## Cysteine protease ATG4D (ATG4D), Homo sapiens

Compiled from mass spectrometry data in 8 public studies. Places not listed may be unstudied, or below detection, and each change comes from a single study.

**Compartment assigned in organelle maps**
- cytosol — NCI-H2009 cells

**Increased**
- human HT-1080 fibrosarcoma cells | elesclomol with CuCl2 vs vehicle (DMSO) | 1.4× (n=3)

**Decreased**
- human HCT-116 colon cancer cells | CB039 (24 h) vs DMSO | 2.9× (n=4)
- proliferative early-passage human IMR90 lung fibroblasts | serum starvation (0.01% FBS, 1 day) vs complete medium | quantified only in untreated (n=3)

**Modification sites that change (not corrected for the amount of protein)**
- S15 phosphorylation (Q86TL0): human RPE1 epithelial cells | DYRK1B-SFB overexpression (doxycycline, 36 h) vs DYRK1B control line | 1.5× higher (n=2)
- S15 phosphorylation (Q86TL0): human pluripotent stem cells differentiating into cerebral organoids | 4 days vs 0 min of differentiation | 1.3× lower (n=4)
- S184 phosphorylation (Q86TL0): human MIA PaCa-2 cells | 10% serum (10 min) vs untreated | 12× lower (n=4)
- S467 phosphorylation (Q86TL0): human PANC-1 pancreatic carcinoma cells | vvDD-IL2 vaccinia virus infection vs mock | 1.6× lower (n=4)